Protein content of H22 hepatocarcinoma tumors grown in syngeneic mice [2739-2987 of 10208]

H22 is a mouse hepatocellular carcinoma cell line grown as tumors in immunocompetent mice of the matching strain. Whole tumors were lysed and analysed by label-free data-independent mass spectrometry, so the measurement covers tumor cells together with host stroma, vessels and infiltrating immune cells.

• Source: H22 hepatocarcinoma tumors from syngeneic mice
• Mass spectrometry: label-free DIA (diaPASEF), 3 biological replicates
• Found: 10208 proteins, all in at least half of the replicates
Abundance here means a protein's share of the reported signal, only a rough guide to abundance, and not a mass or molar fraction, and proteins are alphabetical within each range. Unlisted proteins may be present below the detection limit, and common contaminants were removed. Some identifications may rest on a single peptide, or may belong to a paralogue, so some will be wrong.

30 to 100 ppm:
• Abcc1 (Multidrug resistance-associated protein 1)
• Abi1 (Abl interactor 1)
• Actr10 (Actin-related protein 10)
• Add3 (Gamma-adducin)
• Adissp (Adipose-secreted signaling protein)
• Adprh (ADP-ribosylhydrolase ARH1)
• Afap1 (Actin filament-associated protein 1)
• Akap1 (A-kinase anchor protein 1, mitochondrial)
• Akt2 (RAC-beta serine/threonine-protein kinase)
• Anapc4 (Anaphase-promoting complex subunit 4)
• Ank1 (Ankyrin-1)
• Ap3s1 (AP-3 complex subunit sigma-1)
• Aplp2 (Amyloid beta precursor like protein 2)
• Apobr (Apolipoprotein B receptor)
• Aqp1 (Aquaporin-1)
• Aqr (RNA helicase aquarius)
• Arhgef6 (Rho guanine nucleotide exchange factor 6)
• Aspscr1 (Tether containing UBX domain for GLUT4)
• Atp13a1 (Endoplasmic reticulum transmembrane helix translocase)
• Atp2a3 (Sarcoplasmic/endoplasmic reticulum calcium ATPase 3)
• Atp6v1b1 (V-type proton ATPase subunit B, kidney isoform)
• Bag1 (BAG family molecular chaperone regulator 1)
• Bccip (BRCA2 and CDKN1A-interacting protein)
• Bckdha (2-oxoisovalerate dehydrogenase subunit alpha, mitochondrial)
• Bcs1l (Mitochondrial chaperone BCS1)
• Bid (BH3-interacting domain death agonist)
• Bpnt2 (Golgi-resident adenosine 3',5'-bisphosphate 3'-phosphatase)
• Brk1 (Protein BRICK1)
• C1qc (Complement C1q subcomponent subunit C)
• C4bpa (C4b-binding protein)
• C8b (Complement component C8 beta chain)
• C8g (Complement component C8 gamma chain)
• Cav1 (Caveolin-1)
• Cbl (E3 ubiquitin-protein ligase CBL)
• Cbx1 (Chromobox protein homolog 1)
• Cdc16 (Cell division cycle protein 16 homolog)
• Cdc23 (Cell division cycle protein 23 homolog)
• Cdk11b (Cyclin-dependent kinase 11B)
• Cdk5 (Cyclin-dependent kinase 5)
• Cdk9 (Cyclin-dependent kinase 9)
• Celf1 (CUGBP Elav-like family member 1)
• Cenpe (Centromere-associated protein E)
• Cers6 (Ceramide synthase 6)
• Chmp3 (Charged multivesicular body protein 3)
• Chordc1 (Cysteine and histidine-rich domain-containing protein 1)
• Commd10 (COMM domain-containing protein 10)
• Cops7b (COP9 signalosome complex subunit 7b)
• Coq6 (Ubiquinone biosynthesis monooxygenase COQ6, mitochondrial)
• Cox7a1 (Cytochrome c oxidase subunit 7A1, mitochondrial)
• Cox7a2l (Cytochrome c oxidase subunit 7A2-like, mitochondrial)
• Cpped1 (Serine/threonine-protein phosphatase CPPED1)
• Cpq (Carboxypeptidase Q)
• Cpsf2 (Cleavage and polyadenylation specificity factor subunit 2)
• Crkl (Crk-like protein)
• Csrp2 (Cysteine and glycine-rich protein 2)
• Ctcf (Transcriptional repressor CTCF)
• Cyth4 (Cytohesin-4)
• Czib (CXXC motif containing zinc binding protein)
• Dars2 (Aspartate--tRNA ligase, mitochondrial)
• Dcakd (Dephospho-CoA kinase domain-containing protein)
• Deptor (DEP domain-containing mTOR-interacting protein)
• Dhx29 (ATP-dependent RNA helicase DHX29)
• Dimt1 (Dimethyladenosine transferase)
• Dph1 (2-(3-amino-3-carboxypropyl)histidine synthase subunit 1)
• Dsp (Desmoplakin)
• Dync2i1 (Cytoplasmic dynein 2 intermediate chain 1)
• Ecm1 (Extracellular matrix protein 1)
• Edf1 (Endothelial differentiation-related factor 1)
• Eed (Polycomb protein EED)
• Efemp2 (EGF-containing fibulin-like extracellular matrix protein 2)
• Eif2d (Eukaryotic translation initiation factor 2D)
• Epha7 (Ephrin type-A receptor 7)
• Exosc10 (Exosome complex component 10)
• Exosc8 (Exosome complex component RRP43)
• Eya3 (Protein phosphatase EYA3)
• Faf1 (FAS-associated factor 1)
• Fam3a (Protein FAM3A)
• Fcho2 (F-BAR domain only protein 2)
• Fech (Ferrochelatase, mitochondrial)
• Fmr1 (Fragile X messenger ribonucleoprotein 1)
• Foxk1 (Forkhead box protein K1)
• Fut8 (Alpha-(1,6)-fucosyltransferase)
• Gak (Cyclin-G-associated kinase)
• Gale (UDP-glucose 4-epimerase)
• Gatad2b (Transcriptional repressor p66-beta)
• Gbp7 (Guanylate-binding protein 7)
• Gipc1 (PDZ domain-containing protein GIPC1)
• Gm2a (Ganglioside GM2 activator)
• Gmppa (Mannose-1-phosphate guanylyltransferase regulatory subunit alpha)
• Gnpnat1 (Glucosamine 6-phosphate N-acetyltransferase)
• Golga7 (Golgin subfamily A member 7)
• Gpd1l (Glycerol-3-phosphate dehydrogenase 1-like protein)
• Gpkow (G-patch domain and KOW motifs-containing protein)
• Grk2 (Beta-adrenergic receptor kinase 1)
• Gys1 (Glycogen [starch] synthase, muscle)
• H2-Q10 (H-2 class I histocompatibility antigen, Q10 alpha chain)
• Hectd1 (E3 ubiquitin-protein ligase HECTD1)
• Herc4 (Probable E3 ubiquitin-protein ligase HERC4)
• Hgh1 (Protein HGH1 homolog)
• Hikeshi (Protein Hikeshi)
• Hsbp1 (Heat shock factor-binding protein 1)
• Hsdl1 (Inactive hydroxysteroid dehydrogenase-like protein 1)
• Igsf8 (Immunoglobulin superfamily member 8)
• Inava (Innate immunity activator protein)
• IntS13 (Integrator complex subunit 13)
• Irf2bpl (Probable E3 ubiquitin-protein ligase IRF2BPL)
• Irf3 (Interferon regulatory factor 3)
• Jmjd6 (Bifunctional arginine demethylase and lysyl-hydroxylase JMJD6)
• Kif3a (Kinesin-like protein KIF3A)
• Kif3b (Kinesin-like protein KIF3B)
• Klc4 (Kinesin light chain 4)
• L2hgdh (L-2-hydroxyglutarate dehydrogenase, mitochondrial)
• Lamtor2 (Ragulator complex protein LAMTOR2)
• Lamtor4 (Ragulator complex protein LAMTOR4)
• Lbp (Lipopolysaccharide-binding protein)
• Lclat1 (Lysocardiolipin acyltransferase 1)
• Lims1 (LIM and senescent cell antigen-like-containing domain protein 1)
• Lrp4 (Low-density lipoprotein receptor-related protein 4)
• Map1lc3b (Microtubule-associated protein 1 light chain 3 beta)
• Map2k4 (Dual specificity mitogen-activated protein kinase kinase 4)
• Map3k5 (Mitogen-activated protein kinase kinase kinase 5)
• Mapk10 (Mitogen-activated protein kinase 10)
• Mcemp1 (Mast cell-expressed membrane protein 1)
• Mdp1 (Magnesium-dependent phosphatase 1)
• Me1 (NADP-dependent malic enzyme)
• Mfsd1 (Lysosomal dipeptide transporter MFSD1)
• Mgat2 (Alpha-1,6-mannosyl-glycoprotein 2-beta-N-acetylglucosaminyltransferase)
• Mlkl (Mixed lineage kinase domain-like protein)
• Mndal (Myeloid cell nuclear differentiation antigen-like protein)
• Mrpl15 (Large ribosomal subunit protein uL15m)
• Mrpl18 (Large ribosomal subunit protein uL18m)
• Mrpl37 (Large ribosomal subunit protein mL37)
• Mrpl41 (Large ribosomal subunit protein mL41)
• Mrps18a (Large ribosomal subunit protein mL66)
• Mrps28 (Small ribosomal subunit protein bS1m)
• Msh2 (DNA mismatch repair protein Msh2)
• Mtcl2 (Microtubule cross-linking factor 2)
• Myo1f (Unconventional myosin-If)
• Myo1g (Unconventional myosin-Ig)
• Myo5a (Unconventional myosin-Va)
• Naa20 (N-alpha-acetyltransferase 20)
• Naa35 (N-alpha-acetyltransferase 35, NatC auxiliary subunit)
• Naxd (ATP-dependent (S)-NAD(P)H-hydrate dehydratase)
• Ncald (Neurocalcin-delta)
• Nck1 (SH2/SH3 adapter protein Nck1)
• Nckap1 (Nck-associated protein 1)
• Ndufs5 (NADH dehydrogenase [ubiquinone] iron-sulfur protein 5)
• Nfyb (Nuclear transcription factor Y subunit beta)
• Ngdn (Neuroguidin)
• Nhp2 (H/ACA ribonucleoprotein complex subunit 2)
• Nipbl (Nipped-B-like protein)
• Nmd3 (60S ribosomal export protein NMD3)
• Nudt2 (Bis(5'-nucleosyl)-tetraphosphatase [asymmetrical])
• Nup188 (Nucleoporin NUP188)
• Nup35 (Nucleoporin NUP35)
• Nvl (Nuclear valosin-containing protein-like)
• Orm2 (Alpha-1-acid glycoprotein 2)
• Osbpl11 (Oxysterol-binding protein-related protein 11)
• P01644 (Ig kappa chain V-V region HP R16.7)
• P04945 (Ig kappa chain V-VI region NQ2-6.1)
• Parn (Poly(A)-specific ribonuclease PARN)
• Pde12 (2',5'-phosphodiesterase 12)
• Pgap1 (GPI inositol-deacylase)
• Pigt (GPI-anchor transamidase component PIGT)
• Pip4k2c (Phosphatidylinositol 5-phosphate 4-kinase type-2 gamma)
• Plau (Urokinase-type plasminogen activator)
• Plcb3 (1-phosphatidylinositol 4,5-bisphosphate phosphodiesterase beta-3)
• Plcg1 (1-phosphatidylinositol 4,5-bisphosphate phosphodiesterase gamma-1)
• Pld3 (5'-3' exonuclease PLD3)
• Plxna1 (Plexin-A1)
• Poldip3 (Polymerase delta-interacting protein 3)
• Polr2d (DNA-directed RNA polymerase II subunit RPB4)
• Polr2i (DNA-directed RNA polymerase II subunit RPB9)
• Pom121 (Nuclear envelope pore membrane protein POM 121)
• Ppfibp1 (Liprin-beta-1)
• Ppm1a (Protein phosphatase 1A)
• Prrc1 (Protein PRRC1)
• Psen1 (Presenilin-1)
• Ptpn12 (Tyrosine-protein phosphatase non-receptor type 12)
• Ptpn23 (Tyrosine-protein phosphatase non-receptor type 23)
• Ptprd (Receptor-type tyrosine-protein phosphatase delta)
• Pum1 (Pumilio homolog 1)
• Qdpr (Dihydropteridine reductase)
• Qsox2 (Sulfhydryl oxidase 2)
• Qtrt1 (Queuine tRNA-ribosyltransferase catalytic subunit 1)
• Rab35 (Ras-related protein Rab-35)
• Rab8a (Ras-related protein Rab-8A)
• Rabggtb (Geranylgeranyl transferase type-2 subunit beta)
• Ranbp9 (Ran-binding protein 9)
• Rbm28 (RNA-binding protein 28)
• Rcl1 (RNA 3'-terminal phosphate cyclase-like protein)
• Rela (Transcription factor p65)
• Rhob (Rho-related GTP-binding protein RhoB)
• Rhot1 (Mitochondrial Rho GTPase 1)
• Rhot2 (Mitochondrial Rho GTPase 2)
• Rnf114 (E3 ubiquitin-protein ligase RNF114)
• Robo1 (Roundabout homolog 1)
• Romo1 (Reactive oxygen species modulator 1)
• Rps6kb2 (Ribosomal protein S6 kinase beta-2)
• Rrp1b (Ribosomal RNA processing protein 1 homolog B)
• Rufy1 (RUN and FYVE domain-containing protein 1)
• Sap30bp (SAP30-binding protein)
• Scaf8 (SR-related and CTD-associated factor 8)
• Scamp4 (Secretory carrier-associated membrane protein 4)
• Scyl2 (SCY1-like protein 2)
• Sec24a (Protein transport protein Sec24A)
• Selenof (Selenoprotein F)
• Serpina10 (Protein Z-dependent protease inhibitor)
• Serpine1 (Plasminogen activator inhibitor 1)
• Siae (Sialate O-acetylesterase)
• Sirt2 (NAD-dependent protein deacetylase sirtuin-2)
• Smarcc2 (SWI/SNF complex subunit SMARCC2)
• Soat1 (Sterol O-acyltransferase 1)
• Spg7 (Mitochondrial inner membrane m-AAA protease component paraplegin)
• Spout1 (28S rRNA (uridine-N(3))-methyltransferase)
• Sqor (Sulfide:quinone oxidoreductase, mitochondrial)
• Srgap2 (SLIT-ROBO Rho GTPase-activating protein 2)
• Ssu72 (RNA polymerase II subunit A C-terminal domain phosphatase SSU72)
• Stat2 (Signal transducer and activator of transcription 2)
• Stx8 (Syntaxin-8)
• Sun1 (SUN domain-containing protein 1)
• Tamm41 (Phosphatidate cytidylyltransferase, mitochondrial)
• Tars2 (Threonine--tRNA ligase, mitochondrial)
• Tcof1 (Treacle protein)
• Tdp2 (Tyrosyl-DNA phosphodiesterase 2)
• Timm17b (Mitochondrial import inner membrane translocase subunit Tim17-B)
• Timp1 (Metalloproteinase inhibitor 1)
• Tmem161a (Transmembrane protein 161A)
• Tmem165 (Putative divalent cation/proton antiporter TMEM165)
• Tmx4 (Thioredoxin-related transmembrane protein 4)
• Tnks1bp1 (182 kDa tankyrase-1-binding protein)
• Trappc4 (Trafficking protein particle complex subunit 4)
• Trappc5 (Trafficking protein particle complex subunit 5)
• Trmt61a (tRNA (adenine(58)-N(1))-methyltransferase catalytic subunit TRMT61A)
• Tsg101 (Tumor susceptibility gene 101 protein)
• Txlna (Alpha-taxilin)
• Uba5 (Ubiquitin-like modifier-activating enzyme 5)
• Ube2e3 (Ubiquitin-conjugating enzyme E2 E3)
• Ube2o ((E3-independent) E2 ubiquitin-conjugating enzyme UBE2O)
• Ubqln4 (Ubiquilin-4)
• Ubxn4 (UBX domain-containing protein 4)
• Vmp1 (Vacuole membrane protein 1)
• Wbp11 (WW domain-binding protein 11)
• Wdr18 (WD repeat-containing protein 18)
• Wdr3 (WD repeat-containing protein 3)
• Wdr46 (WD repeat-containing protein 46)
• Wipi2 (WD repeat domain phosphoinositide-interacting protein 2)
• Wrnip1 (ATPase WRNIP1)
• Znrf3 (E3 ubiquitin-protein ligase ZNRF3)